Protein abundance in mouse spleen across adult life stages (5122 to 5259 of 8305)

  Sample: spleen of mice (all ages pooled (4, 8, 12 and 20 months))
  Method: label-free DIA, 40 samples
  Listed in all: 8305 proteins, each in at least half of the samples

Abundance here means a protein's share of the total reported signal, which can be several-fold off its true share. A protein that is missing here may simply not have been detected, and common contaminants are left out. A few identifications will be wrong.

  Madd – MAP kinase-activating death domain protein; 9.5 ppm
  Trappc9 – Trafficking protein particle complex subunit 9; 9.5 ppm
  Upf3b – UPF3 regulator of nonsense transcripts homolog B (yeast); 9.5 ppm
  Nudt19 – Acyl-coenzyme A diphosphatase NUDT19; 9.5 ppm
  Med25 – Mediator of RNA polymerase II transcription subunit 25; 9.5 ppm
  Senp3 – Sentrin-specific protease 3; 9.5 ppm
  Gadd45gip1 – Large ribosomal subunit protein mL64; 9.5 ppm
  Emb – Embigin; 9.5 ppm
  Slc25a35 – Solute carrier family 25 member 35; 9.5 ppm
  Nid2 – Nidogen-2; 9.5 ppm
  Acot8 – Acyl-coenzyme A thioesterase 8; 9.5 ppm
  Pikfyve – 1-phosphatidylinositol 3-phosphate 5-kinase; 9.5 ppm
  Fbxw11 – F-box/WD repeat-containing protein 11; 9.5 ppm
  Trpc4ap – Short transient receptor potential channel 4-associated protein; 9.5 ppm
  Mrps18b – Small ribosomal subunit protein mS40; 9.5 ppm
  Rnaseh1 – Ribonuclease H1; 9.4 ppm
  Actr5 – Actin-related protein 5; 9.4 ppm
  Padi4 – Protein-arginine deiminase type-4; 9.4 ppm
  Scnn1b – Epithelial sodium channel subunit beta; 9.4 ppm, seen in 35 of 40
  Mroh1 – Maestro heat-like repeat-containing protein family member 1; 9.4 ppm
  Gorasp1 – Golgi reassembly-stacking protein 1; 9.4 ppm
  Ccdc134 – Coiled-coil domain-containing protein 134; 9.4 ppm
  Rapgef2 – Rap guanine nucleotide exchange factor 2; 9.4 ppm
  Fcf1 – rRNA-processing protein FCF1 homolog; 9.4 ppm
  Afdn – Afadin; 9.4 ppm
  Ankrd50 – Ankyrin repeat domain 50; 9.4 ppm
  Phf3 – PHD finger protein 3; 9.4 ppm
  Rbbp6 – E3 ubiquitin-protein ligase RBBP6; 9.4 ppm
  Rptor – Regulatory-associated protein of mTOR; 9.4 ppm
  Carnmt1 – Carnosine N-methyltransferase; 9.4 ppm
  Ppm1m – Protein phosphatase 1M; 9.4 ppm
  Mak16 – Protein MAK16 homolog; 9.4 ppm
  Ift22 – Intraflagellar transport protein 22 homolog; 9.4 ppm
  Fmnl2 – Formin-like protein 2; 9.4 ppm
  Zcrb1 – Zinc finger CCHC-type and RNA-binding motif-containing protein 1; 9.3 ppm
  Dock1 – Dedicator of cytokinesis protein 1; 9.3 ppm
  Heatr6 – HEAT repeat-containing protein 6; 9.3 ppm
  Mrfap1 – MORF4 family-associated protein 1; 9.3 ppm
  Mrps26 – Small ribosomal subunit protein mS26; 9.3 ppm
  Stk3 – Serine/threonine-protein kinase 3; 9.3 ppm
  Ears2 – Nondiscriminating glutamyl-tRNA synthetase EARS2, mitochondrial; 9.3 ppm
  Rab30 – Ras-related protein Rab-30; 9.3 ppm
  Urb2 – URB2 ribosome biogenesis 2 homolog (S. cerevisiae); 9.3 ppm
  Nfatc3 – Nuclear factor of activated T-cells, cytoplasmic 3; 9.3 ppm
  Man1b1 – Endoplasmic reticulum mannosyl-oligosaccharide 1,2-alpha-mannosidase; 9.3 ppm
  Rce1 – CAAX prenyl protease 2; 9.3 ppm
  Sh2d4a – SH2 domain-containing protein 4A; 9.3 ppm
  Pacc1 – Proton-activated chloride channel; 9.3 ppm
  Ighv1-74 – Immunoglobulin heavy variable V1-74; 9.3 ppm
  Phf20l1 – PHD finger protein 20-like protein 1; 9.3 ppm
  Znf148 – Zinc finger protein 148; 9.3 ppm
  Cnot8 – CCR4-NOT transcription complex subunit 8; 9.3 ppm
  Pik3cb – Phosphatidylinositol 4,5-bisphosphate 3-kinase catalytic subunit beta isoform; 9.3 ppm
  Trim58 – E3 ubiquitin-protein ligase TRIM58; 9.3 ppm, seen in 38 of 40
  Sphk2 – Sphingosine kinase 2; 9.3 ppm
  Lat – Linker for activation of T-cells family member 1; 9.3 ppm
  Ccdc88a – Girdin; 9.3 ppm
  Fyco1 – FYVE and coiled-coil domain-containing protein 1; 9.3 ppm
  Guf1 – Translation factor Guf1, mitochondrial; 9.3 ppm
  Stx16 – Syntaxin-16; 9.3 ppm
  Golga3 – Golgin subfamily A member 3; 9.3 ppm
  Rbp4 – Retinol-binding protein 4; 9.3 ppm
  Dhx57 – Putative ATP-dependent RNA helicase DHX57; 9.3 ppm
  Rfx5 – DNA-binding protein Rfx5; 9.3 ppm
  Cxcl5 – C-X-C motif chemokine 5; 9.2 ppm
  Adnp – Activity-dependent neuroprotector homeobox protein; 9.2 ppm
  Nmnat3 – Nicotinamide/nicotinic acid mononucleotide adenylyltransferase 3; 9.2 ppm
  Agpat2 – 1-acyl-sn-glycerol-3-phosphate acyltransferase beta; 9.2 ppm
  Mbd1 – Methyl-CpG-binding domain protein 1; 9.2 ppm
  Cyp51a1 – Lanosterol 14-alpha demethylase; 9.2 ppm
  Tbrg4 – FAST kinase domain-containing protein 4; 9.2 ppm
  Ints14 – Integrator complex subunit 14; 9.2 ppm
  Bsdc1 – BSD domain-containing protein 1; 9.2 ppm
  Pafah2 – Platelet-activating factor acetylhydrolase 2, cytoplasmic; 9.2 ppm
  Mideas – Mitotic deacetylase-associated SANT domain protein; 9.2 ppm
  Rufy3 – Protein RUFY3; 9.2 ppm
  Ifngr1 – Interferon gamma receptor 1; 9.2 ppm
  Kin – DNA/RNA-binding protein KIN17; 9.2 ppm
  Map3k20 – Mitogen-activated protein kinase kinase kinase 20; 9.2 ppm
  Kif1b – Kinesin-like protein KIF1B; 9.2 ppm
  Mrpl2 – Large ribosomal subunit protein uL2m; 9.2 ppm
  Ecsit – Evolutionarily conserved signaling intermediate in Toll pathway, mitochondrial; 9.2 ppm
  Cyp4f16 – Cytochrome P450 CYP4F16; 9.2 ppm
  Kcmf1 – E3 ubiquitin-protein ligase KCMF1; 9.1 ppm
  Ccr3 – Probable C-C chemokine receptor type 3; 9.1 ppm
  Ddx50 – ATP-dependent RNA helicase DDX50; 9.1 ppm
  Sycp2 – Synaptonemal complex protein 2; 9.1 ppm
  Chd2 – Chromodomain-helicase-DNA-binding protein 2; 9.1 ppm
  Uck2 – Uridine-cytidine kinase 2; 9.1 ppm
  Osbpl2 – Oxysterol-binding protein-related protein 2; 9.1 ppm
  Sult1a1 – Sulfotransferase 1A1; 9.1 ppm
  Pola2 – DNA polymerase alpha subunit B; 9.1 ppm
  Mrpl13 – Large ribosomal subunit protein uL13m; 9.1 ppm
  Ranbp9 – Ran-binding protein 9; 9.1 ppm
  Eif4e2 – Eukaryotic translation initiation factor 4E type 2; 9.1 ppm
  Arhgap6 – Rho GTPase-activating protein 6; 9.1 ppm
  Eef1akmt2 – EEF1A lysine methyltransferase 2; 9.1 ppm
  Kdm6a – Lysine-specific demethylase 6A; 9.1 ppm
  Trmt1l – tRNA (guanine(27)-N(2))-dimethyltransferase; 9.1 ppm
  Homer3 – Homer protein homolog 3; 9.1 ppm
  Pold4 – DNA polymerase delta subunit 4; 9.1 ppm
  Tyw1 – S-adenosyl-L-methionine-dependent tRNA 4-demethylwyosine synthase TYW1; 9.1 ppm
  Commd10 – COMM domain-containing protein 10; 9.1 ppm
  Clpx – ATP-dependent clpX-like chaperone, mitochondrial; 9.1 ppm
  Pdpk1 – 3-phosphoinositide-dependent protein kinase 1; 9.1 ppm
  Cep170 – Centrosomal protein of 170 kDa; 9 ppm
  Borcs6 – BLOC-1-related complex subunit 6; 9 ppm
  Mrpl27 – Large ribosomal subunit protein bL27m; 9 ppm
  Trappc10 – Trafficking protein particle complex subunit 10; 9 ppm
  Gtf3c1 – General transcription factor 3C polypeptide 1; 9 ppm
  Taf9 – Transcription initiation factor TFIID subunit 9; 9 ppm
  Znf800 – Zinc finger protein 800; 9 ppm
  Traf1 – TNF receptor-associated factor 1; 9 ppm
  Dnajc17 – DnaJ homolog subfamily C member 17; 9 ppm
  Mrpl17 – Large ribosomal subunit protein bL17m; 9 ppm
  Zfand2b – AN1-type zinc finger protein 2B; 9 ppm
  Tmub1 – Transmembrane and ubiquitin-like domain-containing protein 1; 9 ppm
  Bnip2 – BCL2/adenovirus E1B 19 kDa protein-interacting protein 2; 9 ppm
  Jtb – Protein JTB; 9 ppm
  Cog6 – Conserved oligomeric Golgi complex subunit 6; 9 ppm
  Mettl13 – eEF1A lysine and N-terminal methyltransferase; 9 ppm
  Golph3l – Golgi phosphoprotein 3-like; 9 ppm
  Cpne6 – Copine-6; 9 ppm
  Ldb3 – LIM domain-binding protein 3; 9 ppm
  Anapc5 – Anaphase-promoting complex subunit 5; 9 ppm
  Ano10 – Anoctamin-10; 9 ppm
  Gulp1 – PTB domain-containing engulfment adapter protein 1; 9 ppm
  Dlg2 – Disks large homolog 2; 9 ppm
  Hpse – Heparanase; 8.9 ppm
  Smc5 – Structural maintenance of chromosomes protein 5; 8.9 ppm
  Serpinf1 – Pigment epithelium-derived factor; 8.9 ppm
  Dennd2d – DENN domain-containing protein 2D; 8.9 ppm
  Dapk2 – Death-associated protein kinase 2; 8.9 ppm
  Rtf2 – Replication termination factor 2; 8.9 ppm
  Samd9l – Sterile alpha motif domain-containing protein 9-like; 8.9 ppm
  Phf1 – PHD finger protein 1; 8.9 ppm
  Nudt4 – Diphosphoinositol polyphosphate phosphohydrolase 2; 8.9 ppm
  Mrps25 – Small ribosomal subunit protein mS25; 8.9 ppm